Title: Glucosinolate hydrolysis products in kohlrabi (Brassica oleracea var. gongylodes) bulb peel

The outer peel of the kohlrabi bulb was harvested from mature plants, freeze-dried and ground. It was then incubated with water so that its own myrosinase degraded the stored glucosinolates. The resulting volatile isothiocyanates and nitriles were extracted with methylene chloride and quantified by GC-MS against standards.

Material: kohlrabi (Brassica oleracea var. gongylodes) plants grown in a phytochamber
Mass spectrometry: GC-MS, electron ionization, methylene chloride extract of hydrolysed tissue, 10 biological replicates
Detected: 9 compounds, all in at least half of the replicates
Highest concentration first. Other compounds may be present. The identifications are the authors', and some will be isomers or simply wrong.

Sulforaphane; 5-(Methylsulfinyl)pentanenitrile; Iberin; Erucin; 4-(Methylsulfinyl)butanenitrile: seen in 9 of 10; Iberverin; 4-(Methylthio)butanenitrile; 5-(Methylthio)pentanenitrile; Indole-3-acetonitrile: seen in 5 of 10.

Sulforaphane, the isothiocyanate formed from glucoraphanin, is the leading product. Iberin, erucin and iberverin are also prominent. Compared with their matching nitriles, isothiocyanates make up a larger part of the products here, which suggests weaker specifier-protein activity relative to myrosinase in this outer tissue.